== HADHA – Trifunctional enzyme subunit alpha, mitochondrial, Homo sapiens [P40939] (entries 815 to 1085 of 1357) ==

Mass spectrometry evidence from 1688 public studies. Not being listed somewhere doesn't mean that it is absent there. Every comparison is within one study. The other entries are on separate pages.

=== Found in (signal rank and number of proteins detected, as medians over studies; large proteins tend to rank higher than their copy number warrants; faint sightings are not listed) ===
iPSC-derived cardiomyocyte differentiation culture  rank 740 of 4400 (1 study)
kidney stone  rank 220 of 400 (1 study)
NBL-S cells  rank 700 of 3900 (1 study)
double-positive cells  rank 860 of 5800 (1 study)
temporal lobe  rank 700 of 3800 (1 study)
synovial fibroblasts  rank 730 of 4100 (2 studies, 82 to 1400)
ChiPS4 cells  rank 710 of 3900 (1 study)
cerebral arteries  rank 240 of 430 (1 study)
seminal vesicle  rank 490 of 1800 (1 study)
IMR-90 cells  rank 1000 of 7500 (1 study)
brain parenchyma  rank 280 of 570 (1 study)
differentiated SH-SY5Y cells  rank 420 of 1300 (1 study)
ES-2 cells  rank 820 of 4800 (1 study)
lymphoma cell lines  rank 1100 of 9100 (1 study)
teratoma  rank 690 of 3400 (1 study)
ALL-SIL cells  rank 680 of 3300 (1 study)
Flp-In 293 cells  rank 1000 of 7700 (1 study)
fibroblastic foci  rank 540 of 2000 (2 studies, 270 to 810)
blastocyst  rank 920 of 5800 (1 study)
rectal cancer  rank 770 of 4000 (1 study)
hair shaft  rank 260 of 440 (2 studies, 250 to 260)
imBMEP-A cells  rank 730 of 3500 (1 study)
Purkinje cells  rank 710 of 3400 (1 study)
abdominal aorta  rank 300 of 600 (1 study)
red blood cells  rank 290 of 550 (1 study)
glomeruli  rank 500 of 1600 (3 studies, 150 to 580)
brain organoids (Homo sapiens with Oropouche virus)  rank 900 of 5200 (1 study)
mural thrombus  rank 520 of 1700 (1 study)
IMR-32 cells  rank 710 of 3200 (1 study)
breast lobules  rank 380 of 900 (1 study)
MRC-5 cells  rank 620 of 2400 (2 studies, 470 to 780)
uterine fluid  rank 650 of 2400 (1 study)
ACH-3P cells  rank 670 of 2600 (1 study)
SUP-T1 cells  rank 700 of 2700 (2 studies, 390 to 1000)
iPSC-derived skeletal muscle cells  rank 460 of 1200 (1 study)
midbrain organoids  rank 900 of 4400 (2 studies, 99 to 1700)
OSU-CLL cells  rank 400 of 840 (1 study)
neurons  rank 1000 of 5800 (1 study)
kidney organoids  rank 850 of 3800 (2 studies, 350 to 1300)
ventricular zone  rank 700 of 2600 (1 study)
arterial media  rank 360 of 670 (1 study)
ocular surface  rank 560 of 1600 (1 study)
NP/inner annulus fibrosus  rank 450 of 990 (1 study)
iPSC-derived neural stem cells (Homo sapiens with Zika virus)  rank 550 of 1500 (1 study)
leukocytes  rank 430 of 880 (1 study)
pluripotent stem cells  rank 1100 of 5600 (1 study)
cartilage  rank 370 of 620 (1 study)
SU-DIPGXIII cells  rank 760 of 2600 (1 study)
gingival crevicular fluid (Homo sapiens with microbial community)  rank 740 of 2500 (1 study)
MO3.13 cells  rank 650 of 1800 (4 studies, 480 to 1000)
iPSC-derived neural stem cells (Homo sapiens with Dengue virus)  rank 590 of 1500 (1 study)
mature scar  rank 590 of 1400 (1 study)
CHP-212 cells  rank 680 of 1900 (1 study)
iPSC-derived neural stem cells  rank 610 of 1500 (1 study)
hepatic progenitor cells  rank 940 of 3400 (1 study)
stratum corneum  rank 980 of 3500 (1 study)
cortical neurons  rank 770 of 2200 (1 study)
hematopoietic stem cells  rank 980 of 3500 (1 study)
stem cell-derived islets  rank 1100 of 4700 (1 study)
lens  rank 530 of 980 (1 study)
lung airway cells  rank 660 of 1500 (1 study)
BeWo b30 cells  rank 1100 of 4000 (1 study)
lymph node perfusate  rank 680 of 1500 (1 study)
bile  rank 810 of 2000 (2 studies, 480 to 1100)
HCC38 cells  rank 560 of 960 (1 study)
HEK293T cells (Homo sapiens with Human immunodeficiency virus 2)  rank 520 of 810 (1 study)
blood  rank 1100 of 3400 (1 study)
melanoma tumor  rank 960 of 2700 (1 study)
dermal interstitial fluid  rank 670 of 1300 (1 study)
MKL-1 cells (Homo sapiens with Merkel cell polyomavirus)  rank 1200 of 3900 (1 study)
RT-112 cells  rank 960 of 2600 (2 studies, 170 to 1800)
tear fluid  rank 1100 of 3100 (3 studies, 370 to 1500)
outer annulus fibrosus  rank 750 of 1500 (1 study)
endometrial organoids  rank 640 of 1100 (1 study)
spleen  rank 1100 of 3200 (1 study)
intestine  rank 960 of 2400 (2 studies, 640 to 1300)
epiretinal membrane  rank 680 of 1200 (1 study)
semen  rank 890 of 1800 (1 study)
LN-18 cells  rank 1000 of 2300 (1 study)
upper respiratory tract swabs (Homo sapiens with Severe acute respiratory syndrome coronavirus 2)  rank 740 of 1200 (1 study)
MDA-MB-436 cells  rank 870 of 1600 (1 study)
HCT-15 cells  rank 1700 of 5900 (2 studies, 600 to 2700)
tear fluid and conjunctival cells  rank 720 of 1100 (1 study)
maternal-fetal contact region  rank 820 of 1200 (1 study)
mammary epithelial and breast cancer cell lines  rank 1600 of 4300 (1 study)
3D intestinal model (Homo sapiens with Entamoeba histolytica)  rank 860 of 1200 (1 study)
cortical plate  rank 1200 of 2600 (1 study)
hESC-derived organoids  rank 2100 of 7200 (1 study)

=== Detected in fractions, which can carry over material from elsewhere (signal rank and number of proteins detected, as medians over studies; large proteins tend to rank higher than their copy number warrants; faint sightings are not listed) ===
monocyte-derived macrophages, cell surface  rank 6 of 890 (1 study)
SH-SY5Y cells, mitochondria  rank 11 of 3000 (1 study)
U2OS cells, mitochondria  rank 10 of 2100 (1 study)
MCF-12F cells, mitochondria  rank 16 of 2100 (1 study)
K562 cells, mitochondria  rank 20 of 3100 (1 study)
adipocytes, mitochondria  rank 16 of 2000 (1 study)
metastatic melanoma tissue, extracellular vesicles  rank 29 of 6000 (1 study)
HepG2 cells, mitochondria  rank 16 of 1700 (1 study)
retinal pigment epithelium, mitochondria-enriched fraction  rank 27 of 4100 (1 study)
kidney tubulointerstitium, cellular fraction  rank 19 of 2000 (1 study)
liver, low-speed pellet  rank 28 of 3600 (1 study)
liver, microsomes  rank 31 of 3800 (1 study)
PC-3 cells, membranes  rank 35 of 4600 (1 study)
spinal cord, synaptoneurosomes  rank 40 of 5500 (1 study)
fibroblasts, mitochondria  rank 30 of 2300 (1 study)
glomerulus, cellular fraction  rank 30 of 2300 (1 study)
substantia nigra, synaptosomes  rank 21 of 1100 (1 study)
skeletal muscle, mitochondria-enriched fraction  rank 24 of 1100 (1 study)
U2OS cells, mitochondrial membranes  rank 44 of 3600 (1 study)
Caco-2 cells, membranes  rank 39 of 2600 (1 study)
U2OS cells, mitochondria-enriched membranes  rank 52 of 3900 (1 study)
HAP1 cells, mitochondria  rank 44 of 2700 (1 study)
T47D cells, mitochondria  rank 41 of 2100 (1 study)
MCF7 cells, membrane and organelle fraction  rank 39 of 1800 (1 study)
HEK293T cells, mitochondria  rank 49 of 2800 (3 studies, 24 to 60)
liver, mitochondria  rank 21 of 480 (1 study)
HCT116 cells, mitochondria  rank 44 of 1900 (2 studies, 32 to 55)
fibroblasts, organelles  rank 84 of 6700 (1 study)
fibroblasts, organelles (Homo sapiens with Murine respirovirus)  rank 93 of 6700 (1 study)
brain, sarkosyl-insoluble fraction  rank 57 of 2500 (1 study)
angular gyrus, sarkosyl-insoluble fraction  rank 99 of 7500 (1 study)
pancreatic cancer cell lines, cell surface  rank 74 of 3600 (1 study)
HEK293 cells, mitochondria  rank 68 of 2900 (7 studies, 11 to 390)
SK-BR-3 cells, membranes  rank 63 of 2500 (1 study)
gastric mucus, mucus  rank 40 of 970 (1 study)
pancreatic cancer cell lines, nucleus  rank 69 of 2800 (1 study)
glioblastoma cells, mitochondria-associated membranes  rank 110 of 7500 (1 study)
iPSC-derived cortical neurons, insoluble fraction  rank 76 of 3200 (1 study)
MOLM-13 cells, mitochondria  rank 66 of 2100 (1 study)
cerebral cortex, sarkosyl-insoluble fraction  rank 62 of 1800 (1 study)
cerebral cortex, synaptoneurosomes  rank 110 of 5400 (1 study)
angular gyrus, Sarkosyl-soluble fraction  rank 95 of 4000 (1 study)
fibroblasts, nucleus  rank 120 of 6600 (1 study)
K562 cells, mitochondria insoluble fraction  rank 79 of 2700 (1 study)
engineered vascular tissue, soluble extract  rank 150 of 8100 (1 study)
skin, amyloid fibril extract  rank 70 of 1900 (1 study)
trophectoderm stem cells, nanovesicles  rank 74 of 2100 (1 study)
fibroblasts, nucleus (Homo sapiens with Murine respirovirus)  rank 130 of 6600 (1 study)
omentum, extracellular matrix  rank 46 of 730 (1 study)
cerebral cortex, microvessels  rank 130 of 6100 (1 study)
SiHa cells, cytoplasm  rank 82 of 2200 (1 study)
engineered vascular tissue, ECM-enriched extract (guanidine)  rank 160 of 7800 (1 study)
MDA-MB-231 cells, mitochondria  rank 83 of 2100 (1 study)
MCF7 cells, nucleus  rank 59 of 980 (1 study)
U2OS cells, SDS-insoluble fraction  rank 60 of 1000 (1 study)
kidney tubulointerstitium, extracellular matrix-enriched fraction  rank 75 of 1500 (1 study)
plasma cells, cell surface  rank 120 of 3500 (1 study)
umbilical vein endothelial cells, mitochondria  rank 120 of 2900 (1 study)
K562 cells, NP-40-soluble fraction  rank 160 of 5400 (1 study)
HEK293T cells, mitoribosomes  rank 53 of 580 (1 study)
HEK293 cells, nucleoplasm  rank 140 of 3700 (2 studies, 99 to 180)
kidney organoids, cellular fraction  rank 150 of 4100 (1 study)
fibroblasts, mitochondria-enriched membranes  rank 130 of 3100 (1 study)
activated naive B cells, membranes  rank 41 of 290 (1 study)
MIA PaCa-2 cells, membranes  rank 120 of 2300 (1 study)
iPSC-derived cardiac fibroblast matrix, decellularized extracellular matrix  rank 190 of 5700 (1 study)
T128 cells, cell surface  rank 130 of 2800 (1 study)
spinal cord, insoluble fraction  rank 68 of 690 (1 study)
LAPC-4 cells, extracellular vesicles  rank 200 of 5600 (1 study)
trophectoderm stem cells, cell surface  rank 84 of 1000 (1 study)
white matter, extracellular vesicles  rank 160 of 3500 (1 study)
K562 cells, lysosomes  rank 170 of 3700 (1 study)
NCCIT cells, membranes  rank 160 of 3400 (1 study)
Huh7 cells, cytoplasm  rank 210 of 5700 (1 study)
lung fibroblasts, extracellular matrix  rank 83 of 850 (1 study)
adipocytes, extracellular vesicles  rank 96 of 920 (1 study)
T24 cells, extracellular matrix  rank 94 of 880 (1 study)
K562 cells, lysosomal insoluble fraction  rank 200 of 3600 (1 study)
K562 cells, mitochondria soluble fraction  rank 150 of 2200 (1 study)
skin, cellular extract  rank 130 of 1500 (1 study)
umbilical vein endothelial cells, mitochondria (Homo sapiens with Acinetobacter baumannii)  rank 170 of 2600 (1 study)
C-33 A cells, cytoplasm  rank 160 of 2300 (1 study)
substantia nigra pars compacta, neuromelanin granules  rank 120 of 1200 (1 study)
induced pluripotent stem cells, mitochondria-enriched membranes  rank 200 of 3300 (1 study)
glomerulus, extracellular matrix-enriched fraction  rank 120 of 1100 (1 study)
rhabdomyosarcoma cells, membranes  rank 240 of 4500 (1 study)
SH-SY5Y cells, extracellular neuromelanin-like granules  rank 160 of 1900 (1 study)
kidney organoids, extracellular matrix  rank 220 of 3500 (1 study)
NCI-H358 cells in decellularized lung scaffold, extracellular matrix extract (Homo sapiens with Rattus norvegicus)  rank 200 of 3000 (1 study)
liver, RIPA-soluble fraction  rank 180 of 2200 (1 study)
IMR-90 cells, insoluble fraction  rank 330 of 7300 (1 study)
HEK293F cells, microsomes  rank 240 of 3500 (1 study)
foreskin fibroblasts, cytoplasm  rank 310 of 5900 (1 study)
HBEC34-KT cells, culture medium  rank 290 of 5000 (1 study)
DOK cells, migrasomes  rank 200 of 2300 (1 study)
RS4;11 cells, cell surface  rank 210 of 2600 (1 study)
HD-MB03 cells, nucleus  rank 190 of 2200 (1 study)
EBV B lymphoblastoid cells, cell surface  rank 220 of 2700 (1 study)
HEK293T cells, polyG inclusions  rank 94 of 520 (1 study)
brain microvessels, microvessels  rank 170 of 1600 (1 study)
HAP1 cells, nucleus  rank 210 of 2400 (1 study)
HPDE6-C7 cells, cell-derived extracellular matrix  rank 100 of 570 (1 study)
cingulate gyrus, sarkosyl-insoluble fraction  rank 140 of 1100 (1 study)
L363 cells, cell surface  rank 230 of 3000 (1 study)
HEK293 cells, exported nanoparticle-condensate complexes  rank 220 of 2500 (1 study)
bronchial epithelial cells, mucus  rank 280 of 4000 (1 study)
vascular smooth muscle cells, extracellular matrix  rank 97 of 480 (1 study)
RPE1 cells, chromatin  rank 310 of 4600 (1 study)
HF-TERT fibroblasts, cell surface (Homo sapiens with human cytomegalovirus)  rank 190 of 1700 (1 study)
MIA PaCa-2 cells, cell surface  rank 170 of 1300 (1 study)
retina, RIPA buffer extract  rank 320 of 4600 (1 study)
RPMI 8226 cells, cell surface  rank 250 of 2900 (2 studies, 250 to 260)
virions (Human betaherpesvirus 5 with Homo sapiens)  rank 230 of 2300 (2 studies, 110 to 350)
breast, extracellular matrix  rank 120 of 540 (1 study)
IMR-90 cells, lysosomes  rank 180 of 1300 (1 study)
16HBE14o- cells, microvesicles  rank 310 of 3800 (1 study)
Kelly cells, plasma membrane  rank 290 of 3400 (1 study)
H1299 cells, nuclear inclusions  rank 300 of 3300 (1 study)
RPE-1 cells, cell-derived extracellular matrix  rank 180 of 1200 (1 study)
SH-SY5Y cells, cell surface  rank 260 of 2300 (1 study)
HCT116 cells, cytoplasm  rank 300 of 3000 (2 studies, 180 to 410)
AMO-1 cells, cell surface  rank 280 of 2600 (3 studies, 200 to 370)
brain, extracellular matrix  rank 200 of 1200 (1 study)
HEK293T cells, FUS droplets  rank 270 of 2400 (1 study)
appendix, lysosome-enriched fraction  rank 260 of 2100 (1 study)
Ewing sarcoma xenograft tumors, plasma membrane (Homo sapiens with Mus musculus)  rank 240 of 1800 (1 study)
HEK293 cells, chromatin  rank 380 of 4500 (1 study)
NCI-H358 tumoroids, extracellular matrix extract  rank 290 of 2500 (1 study)
BJ fibroblasts, protein aggregates  rank 220 of 1500 (1 study)
HEK293 cells, soluble fraction  rank 380 of 4300 (1 study)
PNT2 cells, membranes  rank 320 of 3000 (1 study)
stomach, ultrafiltrate below 10 kDa  rank 240 of 1700 (1 study)
PC-3 cells, extracellular vesicles  rank 350 of 3600 (1 study)
HCT116 cells, membranes  rank 330 of 3100 (2 studies, 320 to 340)
ARH-77 cells, cell surface  rank 300 of 2500 (1 study)
myeloma plasma cells, cell surface  rank 270 of 2000 (1 study)
carotid atherosclerotic plaque, extracellular vesicles  rank 200 of 1100 (1 study)
SK-N-BE(2)-C cells, plasma membrane  rank 430 of 4900 (1 study)
SK-N-AS cells, plasma membrane  rank 400 of 4400 (1 study)
HUVEC, extracellular matrix deposit  rank 250 of 1700 (1 study)
N/TERT keratinocytes, cell surface  rank 330 of 2800 (1 study)
H69AR cells, membranes  rank 180 of 830 (1 study)
BEAS-2B cells, nucleus  rank 380 of 3600 (1 study)
BEAS-2B cells, cytoplasm  rank 390 of 3800 (1 study)
liver, RIPA-insoluble fraction  rank 260 of 1600 (1 study)
HCT116 cells, nucleus  rank 370 of 3100 (4 studies, 83 to 430)
RT4 cells, amyloid fraction  rank 240 of 1300 (1 study)
blood plasma, extracellular vesicles  rank 360 of 2700 (2 studies, 220 to 510)
brain white matter, myelin  rank 480 of 4600 (1 study)
HL-60 cells, SMA-resistant membranes  rank 260 of 1400 (1 study)
lung adenocarcinoma cell lines, membranes  rank 330 of 2200 (1 study)
substantia nigra, neuromelanin granules  rank 300 of 1800 (1 study)
lung, soluble fraction  rank 350 of 2300 (1 study)
myoblasts, membranes  rank 400 of 3000 (1 study)
REH cells, nucleus  rank 280 of 1400 (1 study)
BEL-1 cells, cell surface  rank 360 of 2300 (1 study)
aortic valve, core matrisome extract  rank 200 of 740 (1 study)
nasal epithelial cells, mucus  rank 470 of 4000 (1 study)
BV-173 cells, cell surface  rank 380 of 2500 (1 study)
cerebral cortex, insoluble fraction  rank 260 of 1200 (1 study)
MRC-5 cells, membranes  rank 330 of 1800 (2 studies, 90 to 570)
HEK293T cells, lysosomes  rank 410 of 2700 (1 study)
HEK293T cells, gel filtration complex fractions  rank 310 of 1500 (1 study)
TOM-1 cells, cell surface  rank 380 of 2300 (1 study)
MDA-MB-231 cells, membranes  rank 530 of 4300 (1 study)
MM.1S cells, cell surface  rank 440 of 2900 (1 study)
fetal cortex cerebroids, soluble ECM fraction  rank 430 of 2800 (1 study)
hippocampus, RIPA buffer extract  rank 520 of 4200 (1 study)
dermal fibroblasts, extracellular matrix  rank 310 of 1400 (1 study)
bone marrow, extracellular vesicles  rank 250 of 950 (1 study)
MDS-L cells, nucleus  rank 410 of 2400 (1 study)
brain microvascular endothelial cells, extracellular vesicles  rank 450 of 2900 (1 study)
BLaER1 cells, chromatin  rank 580 of 4800 (1 study)
SUP-B15 cells, cell surface  rank 420 of 2300 (1 study)
cerebral cortex, synaptosomes  rank 250 of 840 (1 study)
HFFF-TERT fibroblasts, cell surface  rank 380 of 1900 (2 studies, 320 to 440)
REH cells, cell surface  rank 420 of 2300 (1 study)
aorta, anion exchange late peak  rank 370 of 1700 (1 study)
SEM cells, cell surface  rank 440 of 2400 (1 study)
retina, lysis buffer extract  rank 620 of 4400 (1 study)
KM12L4a cells, culture medium  rank 490 of 2700 (1 study)
HEK293T cells, microsomes  rank 760 of 6400 (1 study)
neuroblastoma xenograft, plasma membrane  rank 620 of 4300 (1 study)